Title: Docosahexaenoic acid

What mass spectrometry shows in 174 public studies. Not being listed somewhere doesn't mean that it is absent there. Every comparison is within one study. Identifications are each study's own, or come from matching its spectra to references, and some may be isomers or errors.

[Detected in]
blood plasma (Homo sapiens) — 27 studies
blood serum (Homo sapiens) — 20 studies
liver (Mus musculus) — 14 studies
blood serum (Mus musculus) — 9 studies
feces (Homo sapiens) — 8 studies
blood plasma (Mus musculus) — 7 studies
kidney (Mus musculus) — 5 studies
blood (Homo sapiens) — 4 studies
heart (Mus musculus) — 4 studies
skeletal muscle (Mus musculus) — 4 studies
hippocampus (Mus musculus) — 4 studies
urine (Homo sapiens) — 3 studies
cerebrospinal fluid (Homo sapiens) — 3 studies
lung (Mus musculus) — 3 studies
feces (Mus musculus) — 3 studies
spleen (Mus musculus) — 3 studies
cecal contents (Mus musculus) — 3 studies
blood plasma (Rattus norvegicus) — 3 studies
blood serum (Canis lupus familiaris) — 2 studies
induced neurons (Homo sapiens) — 2 studies
breast milk (Homo sapiens) — 2 studies
A375 cells (Homo sapiens) — 2 studies
red blood cells (Homo sapiens) — 2 studies
NIH-3T3 cells (Mus musculus) — 2 studies
bone marrow-derived macrophages (Mus musculus) — 2 studies
basal ganglia (Mus musculus) — 2 studies
cerebellum (Mus musculus) — 2 studies
cerebral cortex (Mus musculus) — 2 studies
hypothalamus (Mus musculus) — 2 studies
medulla (Mus musculus) — 2 studies
midbrain (Mus musculus) — 2 studies
olfactory bulb (Mus musculus) — 2 studies
pons (Mus musculus) — 2 studies
thalamus (Mus musculus) — 2 studies
colon (Mus musculus) — 2 studies
heart (Rattus norvegicus) — 2 studies
brain (Rattus norvegicus) — 2 studies
liver (Rattus norvegicus) — 2 studies
feces (microbial community with Homo sapiens) — 2 studies
eggs (Aedes albopictus) — 1 study
cultured cells (Aurantiochytrium limacinum) — 1 study
blood serum (Bos indicus) — 1 study
blood plasma (Bos taurus) — 1 study
uterine fluid (Bos taurus) — 1 study
feces (Felis catus) — 1 study
pancreas (Homo sapiens) — 1 study
AML cell lines (Homo sapiens) — 1 study
sputum (Homo sapiens) — 1 study
pancreatic cyst fluid (Homo sapiens) — 1 study
pluripotent stem cells (Homo sapiens) — 1 study
muscle (Homo sapiens) — 1 study
PC-3 cells (Homo sapiens) — 1 study
cord blood plasma (Homo sapiens) — 1 study
K562 cells (Homo sapiens) — 1 study
platelets (Homo sapiens) — 1 study
liver (Homo sapiens) — 1 study
xenograft tumor (Homo sapiens with Mus musculus) — 1 study
saliva (Homo sapiens) — 1 study
thyroid (Homo sapiens) — 1 study
amniotic fluid (Homo sapiens) — 1 study
U2OS cells (Homo sapiens) — 1 study
colorectal tumor (Homo sapiens) — 1 study
A375-VR cells (Homo sapiens) — 1 study
red blood cells (Homo sapiens with Babesia divergens) — 1 study
HAP1 cells (Homo sapiens) — 1 study
blood plasma (Macaca mulatta) — 1 study
juvenile whole animal (Metacarcinus magister) — 1 study
whole animal (Metacarcinus magister) — 1 study
blood plasma (Mirounga angustirostris) — 1 study
gastrocnemius muscle (Mus musculus) — 1 study
induced pluripotent stem cells (Mus musculus) — 1 study
embryonic stem cells (Mus musculus) — 1 study
placenta (Mus musculus) — 1 study
heart left ventricle (Mus musculus) — 1 study
kidney cortex (Mus musculus) — 1 study
cecal contents (Mus musculus with Clostridium sporogenes) — 1 study
feces (Mus musculus with Clostridium sporogenes) — 1 study
urine (Mus musculus) — 1 study
red blood cells (Mus musculus) — 1 study
duodenum (Mus musculus) — 1 study
brain (Mus musculus) — 1 study
skeletal muscle (tibialis anterior) (Mus musculus) — 1 study
skeletal muscle (upper arm) (Mus musculus) — 1 study
4T1 cells (Mus musculus) — 1 study
tumor-infiltrating neutrophils (Mus musculus) — 1 study
cerebrospinal fluid (Mus musculus) — 1 study
heart ventricle (Mus musculus) — 1 study
subcutaneous adipose tissue (Mus musculus) — 1 study
hypothalamus neurons (Mus musculus) — 1 study
blood CD8+ T cells (Mus musculus) — 1 study
spleen and lymph node CD8+ T cells (Mus musculus) — 1 study
large intestine contents (Mus musculus) — 1 study
large intestine contents (Mus musculus with Eggerthella lenta) — 1 study
small intestine contents (Mus musculus) — 1 study
small intestine contents (Mus musculus with Eggerthella lenta) — 1 study
peripheral blood mononuclear cells (Mus musculus) — 1 study
spleen macrophages (Mus musculus) — 1 study
liver macrophages (Mus musculus) — 1 study
extraocular muscle (Mus musculus) — 1 study
quadriceps muscle (Mus musculus) — 1 study
CD8 CAR-T cells (Mus musculus) — 1 study
cortex (Mus musculus) — 1 study
cecal contents (Mus musculus with Tritrichomonas musculis) — 1 study
cecum (Mus musculus) — 1 study
cecum (Mus musculus with Tritrichomonas musculis) — 1 study
blood serum (Mus musculus with Tritrichomonas musculis) — 1 study
MC38 tumor (Mus musculus) — 1 study
bone marrow-derived macrophages (Mus musculus with Escherichia coli) — 1 study
CD8+ T cells (Mus musculus) — 1 study
hippocampus (Rattus norvegicus) — 1 study
hypothalamus (Rattus norvegicus) — 1 study
duodenum (Rattus norvegicus) — 1 study
ileum (Rattus norvegicus) — 1 study
amniotic fluid (Rattus norvegicus) — 1 study
H9c2 cells (Rattus norvegicus) — 1 study
lung (Rattus norvegicus) — 1 study
cerebral cortex (Rattus norvegicus) — 1 study
feces (Sus scrofa) — 1 study
feces (Sus scrofa with Escherichia coli) — 1 study
liver (Sus scrofa) — 1 study
blood plasma (Sus scrofa) — 1 study
blood plasma (Tamiasciurus hudsonicus) — 1 study
cultured cells (Trypanosoma brucei brucei) — 1 study
feces (microbial community with Canis lupus familiaris) — 1 study
feces (microbial community with Mus musculus) — 1 study

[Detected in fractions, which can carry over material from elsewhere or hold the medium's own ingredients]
BeWo cells, culture medium (Homo sapiens) — 1 study
breast milk, fat fraction (Homo sapiens) — 1 study
breast milk, skim fraction (Homo sapiens) — 1 study
induced neural stem cells, culture medium (Homo sapiens) — 1 study
frontal cortex, extracellular vesicles (Homo sapiens) — 1 study
endothelial cells, extracellular vesicles (Mus musculus) — 1 study
brain, tissue homogenate supernatant (Mus musculus with Staphylococcus aureus) — 1 study
galea, tissue homogenate supernatant (Mus musculus with Staphylococcus aureus) — 1 study
periprosthetic tissue, tissue homogenate supernatant (Mus musculus with Staphylococcus aureus) — 1 study

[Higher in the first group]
human A375 melanoma cells; vemurafenib-resistant vs parental: 4.4-fold (n=4)
blood plasma from people with Down syndrome vs blood plasma from people without Down syndrome; trisomy 21 vs euploid controls: 1.5-fold (n=103)
blood plasma of untrained adult men in the moderate-intensity exercise arm; 3 h after moderate-intensity exercise vs before exercise: 4.5-fold (n=9)
blood plasma of untrained adult men in the sprint-interval exercise arm; 3 h after sprint-interval exercise vs before exercise: 2.6-fold (n=10)
activated splenic naive CD8+ T cells from male C57BL/6J mice, cultured with anti-CD3, anti-CD28 and IL-2 for 24 h; G6pd knockout vs G6pd control: 14-fold (n=3)
brain cortex of rats; post-stroke depression model vs sham operation: 1.6-fold (n=6)
colon tissue of TIGAR-floxed mice; intestinal epithelium-specific TIGAR knockout vs wild type, both with DSS: 2-fold (n=3)
cultured bloodstream-form Trypanosoma brucei brucei strain 427 cells; MIPS15 (1 µM, 5 h) vs DMSO: 1.7-fold (n=4)
human stool samples; Crohn's disease vs non-IBD controls: 3.3-fold (n=56)
human stool samples; ulcerative colitis vs non-IBD controls: 2.2-fold (n=56)
stool of mice; 11 Gy irradiation vs not irradiated, both after saline infusion: 3-fold (n=4)
feces of mice; chronic 10% CCl4 vs olive oil control: 2-fold (n=6)
feces of adult humans; Crohn disease vs healthy controls: 1.7-fold (n=16)
human K562 cells; 1000 nM methotrexate (24 h) vs vehicle: 1.6-fold (n=10)
liver of 1-year-old rats; human amylin transgenic (HIP) vs wild type: 2.4-fold (n=10)
lungs of adult female C57BL/6 mice; hyperoxia (>95% O2) vs room air, saline-treated: 1.9-fold (n=3)
lungs of adult male C57BL/6 mice; hyperoxia (>95% O2) vs room air, saline-treated: 2.1-fold (n=3)
red blood cells of mice; 8 Gy irradiation vs not irradiated, after saline infusion: 1.6-fold (n=4)
red blood cells of mice; 9 Gy irradiation vs not irradiated, after saline infusion: 1.6-fold (n=4)
spleen of mice; 10 Gy irradiation vs not irradiated, both saline-infused: 1.5-fold (n=4)
spleen of mice; 11 Gy irradiation vs not irradiated, both saline-infused: 1.5-fold (n=4)
spleen of mice; 9 Gy irradiation vs not irradiated, both iron-infused: 1.6-fold (n=5)
spleen of mice; 10 Gy irradiation vs not irradiated, both iron-infused: 2.1-fold (n=5)
spleen of mice; 11 Gy irradiation vs not irradiated, both iron-infused: 2-fold (n=5)
oncocytic (Hürthle cell) thyroid tumor tissue from people vs normal thyroid tissue from people; Hürthle cell tumor vs normal thyroid: 3.3-fold (n=18)

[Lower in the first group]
EDTA blood samples from adolescents; 270 min into clamp vs baseline, in controls: 3.2-fold (n=6)
EDTA blood samples from adolescents; 270 min into clamp vs baseline, in PCOS: 2.9-fold (n=18)
EDTA blood samples from adolescents; 120 min after oral glucose load vs fasting, in PCOS: 2.2-fold (n=13)
plasma of northern elephant seal pups fasting 1-2 weeks after weaning; 60 min after insulin vs before insulin: 1.6-fold (n=4)
blood plasma of male F344 Pirc rats; naproxen vs control diet: 1.6-fold (n=7)
blood plasma of male F344 Pirc rats; EPA-FFA vs control diet: 1.5-fold (n=7)
blood plasma of male F344 Pirc rats; low-dose TP-252 vs control diet: 2-fold (n=7)
blood plasma of male F344 Pirc rats; high-dose TP-252 vs control diet: 5.1-fold (n=7); this study has 2 more such comparisons
plasma of male Yorkshire swine; DCBI injury and hemorrhagic shock vs sham, 120 min after end of shock: 2-fold (n=5)
plasma of adult rhesus macaques; 30% caloric restriction vs ad libitum diet, SIV infected after 11 months of antiretroviral therapy: 2.9-fold (n=6)
serum of adult mice; chronic 5% CCl4 vs olive oil control: 2.1-fold (n=6)
serum of adult mice; chronic 10% CCl4 vs olive oil control: 2-fold (n=6)
serum of human adults; sepsis-induced indirect ARDS vs non-ARDS controls: 1.9-fold (n=30)
serum of human adults; sepsis-induced direct ARDS vs non-ARDS controls: 2.3-fold (n=30)
cecum content of 12-week-old mice; simplified microbiota colonization vs germ-free: 6.9-fold (n=8)
cecal contents of male 129S1 mice fed a high-fat diet vs cecal contents of male C57BL/6J mice fed a high-fat diet; 129S1 vs C57BL/6J: 7.8-fold (n=6)
cecal contents of male 129S6 mice fed a high-fat diet vs cecal contents of male C57BL/6J mice fed a high-fat diet; 129S6 vs C57BL/6J: 6.2-fold (n=6)
cortex of mice; sleep deprivation with recovery sleep vs baseline: 1.8-fold (n=4)
feces of mice; acute 5% CCl4 (single dose) vs olive oil control: 2-fold (n=6)
feces of infants and young children; age 24 months vs birth: 1.7-fold (n=40)
feces of adult C57BL/6 mice; Altered Schaedler Flora colonization vs germ-free: 2.1-fold (n=7)
heart tissue of 1-year-old rats; human amylin transgenic (HIP) vs wild type: 1.6-fold (n=8)
conditioned culture medium of human directly induced neural stem cells derived from fibroblasts; progressive multiple sclerosis vs age-matched control: 9.2-fold (n=3)
kidney of adult male C57BL/6 mice; ischemia-reperfusion injury vs sham: 3.5-fold (n=4)
kidney cortex of adult male C57BL/6 mice; vitamin A-deficient diet vs regular chow, in wild type mice: 1.8-fold (n=4)
liver of adult male C57BL/6 mice; daytime feeding vs night feeding, collected at ZT11: 9-fold (n=3)
liver of adult male C57BL/6 mice; daytime feeding vs night feeding, collected at ZT23: 2.2-fold (n=3)
MC38 tumors grown in C57BL/6 mice; high-fat diet vs control diet: 1.9-fold (n=3)
donated human platelet concentrates in plasma; 4 °C without agitation vs 22 °C with agitation, day 14 of storage: 1.6-fold (n=8)
uterine fluid of Holstein dairy cows; cows with metritis vs matched cows without metritis, on the day of metritis diagnosis: 2.1-fold (n=52)

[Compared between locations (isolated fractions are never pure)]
Mus musculus tissue homogenate supernatant; galea vs brain, day 3 post-infection: 2.8-fold lower (n=5)